## Proteome of the postnatal day 14 wild-type mouse hippocampus (rows 1–368 of 2580)

Hippocampi were collected from wild-type mice two weeks after birth, a period of intense synapse formation, and whole-tissue lysates were analysed by data-independent acquisition mass spectrometry. The tissue is the wild-type reference in a study of creatine transporter deficiency, in which loss of the Slc6a8 creatine transporter depletes brain creatine and causes intellectual disability.

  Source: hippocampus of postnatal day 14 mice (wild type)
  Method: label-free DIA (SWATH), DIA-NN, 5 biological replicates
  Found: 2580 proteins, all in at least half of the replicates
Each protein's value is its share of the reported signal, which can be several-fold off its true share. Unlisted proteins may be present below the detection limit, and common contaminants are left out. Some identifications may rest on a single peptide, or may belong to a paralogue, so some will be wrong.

1. Tuba1a | 2.4%
2. Calm1/Calm2/Calm3 | 1.5%
3. H2ac4/H2ac6/H2ac7/… | 1.2%
4. H2bc7/H2bc14/H2bc3/… | 1.2%
5. Tubb5 | 1.2%
6. Tuba4a | 1.1%
7. Gapdh | 0.96%
8. H4c1 | 0.96%
9. Ckb | 0.75%
10. Mdh2 | 0.73%
11. Hspa8 | 0.69%
12. Cfl1 | 0.61%
13. Atp5f1b | 0.59%
14. Basp1 | 0.57%
15. Atp5f1a | 0.55%
16. Mdh1 | 0.55%
17. Cyfip2 | 0.54%
18. Tubb3 | 0.53%
19. Gnao1 | 0.51%
20. Hsp90ab1 | 0.5%
21. Ywhae | 0.5%
22. Atp1b1 | 0.49%
23. Ywhaz | 0.48%
24. Eno1 | 0.48%
25. Dpysl2 | 0.48%
26. Tubb2b | 0.47%
27. Ppia | 0.46%
28. Gng2 | 0.46%
29. Camk2a | 0.44%
30. Gdap1l1 | 0.41%
31. Acot7 | 0.4%
32. Gpm6a | 0.4%
33. Dpysl3 | 0.4%
34. Tubb2a | 0.38%
35. Pebp1 | 0.35%
36. Slc25a5 | 0.35%
37. Fabp5 | 0.34%
38. Mif | 0.32%
39. Pkm | 0.32%
40. Crym | 0.31%
41. Rps27a | 0.31%
42. Cltc | 0.31%
43. Slc25a4 | 0.31%
44. Nsf | 0.29%
45. Pfn1 | 0.28%
46. Ldha | 0.28%
47. Slc25a3 | 0.28%
48. Cox5b | 0.27%
49. Mapt | 0.27%
50. Vdac1 | 0.27%
51. Hspe1 | 0.27%
52. Crmp1 | 0.27%
53. Actb | 0.27%
54. Glul | 0.26%
55. Arf3/Arf1 | 0.26%
56. Ndufa4 | 0.25%
57. Hsp90aa1 | 0.25%
58. Atp5mg | 0.25%
59. Aldoa | 0.25%
60. Fabp7 | 0.25%
61. Cs | 0.25%
62. Sncb | 0.24%
63. Atp1a3 | 0.24%
64. Dpysl5 | 0.24%
65. Ywhag | 0.23%
66. Dnm1 | 0.22%
67. Mtco2 | 0.22%
68. Snca | 0.22%
69. Ncam1 | 0.21%
70. Thy1 | 0.21%
71. Atp1a1 | 0.21%
72. Prdx5 | 0.2%
73. Aco2 | 0.2%
74. Pgam1 | 0.2%
75. Tpi1 | 0.2%
76. Ywhah | 0.2%
77. Hnrnpk | 0.2%
78. Nptn | 0.2%
79. Gpi | 0.2%
80. Rplp1 | 0.2%
81. Uchl1 | 0.2%
82. Oxct1 | 0.2%
83. Eef1a1 | 0.19%
84. Got1 | 0.19%
85. Arpc4 | 0.19%
86. Cox4i1 | 0.19%
87. Got2 | 0.19%
88. Camk2b | 0.19%
89. Pgk1 | 0.19%
90. Gdi1 | 0.19%
91. Rab3a | 0.18%
92. Actg1 | 0.18%
93. Aldoc | 0.18%
94. Stxbp1 | 0.18%
95. Cox7c | 0.17%
96. Atp6v1a | 0.17%
97. Mbp | 0.17%
98. Ube2n | 0.17%
99. Prdx2 | 0.17%
100. Ldhb | 0.17%
101. H1-4 | 0.17%
102. Atp5po | 0.17%
103. Dbi | 0.17%
104. Sptan1 | 0.17%
105. Htt | 0.17%
106. Idh3a | 0.17%
107. Atp5mf | 0.16%
108. Syngr3 | 0.16%
109. Gstp1 | 0.16%
110. Plp1 | 0.16%
111. Hk1 | 0.16%
112. Hnrnpa2b1 | 0.16%
113. Vdac3 | 0.16%
114. Rab1a | 0.15%
115. Pfn2 | 0.15%
116. Slc32a1 | 0.15%
117. Ncdn | 0.15%
118. Uqcrc2 | 0.15%
119. Glud1 | 0.15%
120. Eef1a2 | 0.15%
121. Ppp3r1 | 0.15%
122. Map2 | 0.14%
123. Nefl | 0.14%
124. Pafah1b2 | 0.14%
125. Cox6b1 | 0.14%
126. Wdr1 | 0.14%
127. Ckmt1 | 0.14%
128. Ywhab | 0.14%
129. Vsnl1 | 0.14%
130. Rps16 | 0.14%
131. Vamp2 | 0.14%
132. Vdac2 | 0.14%
133. Atp2a2 | 0.14%
134. Cmpk1 | 0.14%
135. Atp6v1e1 | 0.14%
136. Syn1 | 0.14%
137. Vcp | 0.14%
138. Acat1 | 0.13%
139. Hsp90b1 | 0.13%
140. Arpc2 | 0.13%
141. Opcml | 0.13%
142. Prdx6 | 0.13%
143. Prdx1 | 0.13%
144. Rps25 | 0.13%
145. Eno2 | 0.13%
146. Tubb4b | 0.13%
147. Marcks | 0.13%
148. Gpm6b | 0.13%
149. Ap2b1 | 0.13%
150. Slc1a3 | 0.13%
151. Gdi2 | 0.13%
152. Dstn | 0.12%
153. Atp6v1b2 | 0.12%
154. Fscn1 | 0.12%
155. Ppp2ca | 0.12%
156. Mtatp8 | 0.12%
157. Rpl27a | 0.12%
158. Atp5pd | 0.12%
159. Vim | 0.12%
160. Sptbn1 | 0.12%
161. Tkt | 0.12%
162. Psap | 0.12%
163. Nme2 | 0.12%
164. Atp5me | 0.12%
165. Eef1b | 0.12%
166. Rps3 | 0.12%
167. Syn2 | 0.12%
168. Amph | 0.12%
169. Cycs | 0.12%
170. Hnrnpa1 | 0.12%
171. Rpsa | 0.11%
172. Cntn1 | 0.11%
173. Slc1a2 | 0.11%
174. Ywhaq | 0.11%
175. Capza2 | 0.11%
176. Cct6a | 0.11%
177. Eef2 | 0.11%
178. Rps7 | 0.11%
179. Pdha1 | 0.11%
180. Rpl6 | 0.1%
181. Cnrip1 | 0.1%
182. Rps9 | 0.1%
183. Atp2b1 | 0.1%
184. Ap2a1 | 0.1%
185. Cdc42 | 0.1%
186. Gnb2 | 0.1%
187. Rtn1 | 0.1%
188. Tpm1 | 0.1%
189. Atp6v0a1 | 0.1%
190. Ddah1 | 0.1%
191. Stmn1 | 0.1%
192. Rpl4 | 0.1%
193. Calr | 0.1%
194. Snap25 | 0.1%
195. Snap91 | 0.1%
196. Usp5 | 0.1%
197. Pygb | 0.099%
198. Tubb4a | 0.099%
199. Rps28 | 0.099%
200. Uqcrc1 | 0.099%
201. Hspd1 | 0.099%
202. Rpl30 | 0.098%
203. Hnrnpd | 0.098%
204. Gnb1 | 0.098%
205. Ak1 | 0.098%
206. Ndrg2 | 0.097%
207. Ptprz1 | 0.097%
208. Rpl18 | 0.096%
209. Rps13 | 0.096%
210. Arpc5 | 0.096%
211. Gnaq | 0.096%
212. Atp6v1c1 | 0.095%
213. Cox5a | 0.095%
214. Septin11 | 0.095%
215. Gda | 0.095%
216. Hpca | 0.095%
217. Rps6 | 0.095%
218. Cnp | 0.094%
219. Mtpn | 0.094%
220. Otub1 | 0.094%
221. Syp | 0.093%
222. Pdia3 | 0.092%
223. H1-3 | 0.092%
224. Gria2 | 0.092%
225. Stx1b | 0.092%
226. Septin3 | 0.092%
227. Ppp2r1a | 0.091%
228. Rab7a | 0.091%
229. Ndufa13 | 0.091%
230. Gfap | 0.09%
231. Cct3 | 0.09%
232. Prkcg | 0.089%
233. Syt1 | 0.089%
234. Canx | 0.089%
235. Mapre2 | 0.089%
236. Uqcrb | 0.089%
237. Syngr1 | 0.089%
238. Bdh1 | 0.089%
239. Rpl7a | 0.088%
240. Uqcrfs1 | 0.088%
241. Pcbp2 | 0.087%
242. Cpne6 | 0.087%
243. Gap43 | 0.087%
244. Arhgdia | 0.087%
245. Camkv | 0.087%
246. Rtn4 | 0.087%
247. Rps18 | 0.086%
248. Ran | 0.086%
249. Uqcr10 | 0.086%
250. Rps14 | 0.086%
251. Rplp2 | 0.085%
252. Fh | 0.085%
253. Tagln3 | 0.085%
254. Acta2/Actc1/Acta1 | 0.085%
255. Rab2a | 0.085%
256. Atp1b2 | 0.084%
257. Phb2 | 0.084%
258. Ddx39b | 0.084%
259. Hnrnpu | 0.084%
260. Atp5f1c | 0.084%
261. Sdhb | 0.083%
262. Ppp3ca | 0.083%
263. Septin7 | 0.083%
264. Pld3 | 0.083%
265. Actr2 | 0.082%
266. Sfxn3 | 0.082%
267. Cplx2 | 0.081%
268. Map1a | 0.081%
269. Uqcrq | 0.08%
270. Txn | 0.08%
271. Rps8 | 0.08%
272. Vps35 | 0.08%
273. Rack1 | 0.079%
274. Hspa4 | 0.079%
275. Psmb2 | 0.079%
276. Rac1 | 0.079%
277. Map1b | 0.078%
278. Mapre3 | 0.078%
279. Rpl14 | 0.078%
280. Ptms | 0.078%
281. Gng4 | 0.077%
282. Sv2a | 0.077%
283. Uba1 | 0.077%
284. Nme1 | 0.077%
285. Rab1b | 0.076%
286. Pcbp1 | 0.076%
287. Pcp4 | 0.076%
288. Cct8 | 0.076%
289. Hspa12a | 0.075%
290. Rap1b | 0.075%
291. Atp5pb | 0.075%
292. Rpl31 | 0.075%
293. Gnai1 | 0.075%
294. Rab10 | 0.074%
295. Srsf3 | 0.073%
296. Atp6v0d1 | 0.073%
297. Map4 | 0.072%
298. Hspa5 | 0.072%
299. Dlat | 0.072%
300. Gstm1 | 0.072%
301. Napg | 0.072%
302. Rplp0 | 0.072%
303. Gng7 | 0.071%
304. Rpl7 | 0.071%
305. Ppp3cb | 0.071%
306. Rps10 | 0.071%
307. Cct4 | 0.071%
308. Dync1h1 | 0.07%
309. Eif5a | 0.07%
310. Akr1a1 | 0.069%
311. Lsamp | 0.069%
312. Hspa9 | 0.069%
313. Pabpc1 | 0.069%
314. Pdhb | 0.069%
315. Dclk1 | 0.069%
316. Fabp3 | 0.069%
317. Ap2a2 | 0.069%
318. Dnm1l | 0.069%
319. Sod1 | 0.068%
320. Ncald | 0.068%
321. St13 | 0.068%
322. Add1 | 0.068%
323. Ndufa6 | 0.068%
324. Rtn3 | 0.068%
325. Slc25a11 | 0.068%
326. Rps19 | 0.068%
327. Hnrnpab | 0.067%
328. Sv2b | 0.067%
329. Pdia6 | 0.067%
330. Atp1a2 | 0.067%
331. Lasp1 | 0.067%
332. Pfkm | 0.067%
333. Tufm | 0.066%
334. Ndufs3 | 0.066%
335. Slc17a7 | 0.066%
336. Ndufb5 | 0.066%
337. Rpl38 | 0.065%
338. Ppib | 0.065%
339. Ntm | 0.065%
340. Ina | 0.065%
341. Ctsd | 0.065%
342. Bsg | 0.065%
343. Eef1g | 0.065%
344. Sfpq | 0.064%
345. Rpl23a | 0.064%
346. Dpp6 | 0.064%
347. Cyrib | 0.064%
348. Cttn | 0.063%
349. Rpl9 | 0.063%
350. Alb | 0.063%
351. Ndufs1 | 0.063%
352. Cand1 | 0.063%
353. Slc25a12 | 0.063%
354. Nefm | 0.062%
355. Adh5 | 0.062%
356. Tpm3-rs7 | 0.062%
357. Prdx3 | 0.062%
358. Gria1 | 0.062%
359. Rpl3 | 0.062%
360. Atp6v1f | 0.062%
361. Slc25a22 | 0.062%
362. Matr3 | 0.061%
363. Actr3 | 0.061%
364. Cct5 | 0.061%
365. Calb2 | 0.061%
366. Gpd2 | 0.061%
367. Rap1gds1 | 0.061%
368. Psma6 | 0.061%

Alongside tubulins, calmodulin and glycolytic enzymes, synaptic and neuronal proteins such as CaMKII alpha, Gnao1, Basp1, Nsf and Gpm6a are prominent, reflecting the maturing synapses of this age. Brain creatine kinase (Ckb) and mitochondrial ATP synthase subunits rank high, consistent with the heavy energy demand of neurons.